## Caenorhabditis elegans CELE_T28D6.5 – CUB domain-containing protein

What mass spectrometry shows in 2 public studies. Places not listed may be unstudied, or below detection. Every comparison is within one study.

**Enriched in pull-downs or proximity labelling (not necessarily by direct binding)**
• DAF-16::TurboID pull-down vs control line pull-down, wild-type background [streptavidin pull-downs of biotinylated proteins from whole Caenorhabditis elegans animals]: quantified only in DAF-16 wild type (n=3)
• SUTU-7::TurboID pull-down vs SEC-61.B TurboID control [streptavidin pull-downs of biotinylated proteins from whole L4/young adult Caenorhabditis elegans MP3 strain]: 2.6x (n=3)
• SUTU-7::TurboID pull-down in maco-1 mutant vs SEC-61.B TurboID control [streptavidin pull-downs of biotinylated proteins from whole L4/young adult Caenorhabditis elegans MP3 strain]: 2.6x (n=3)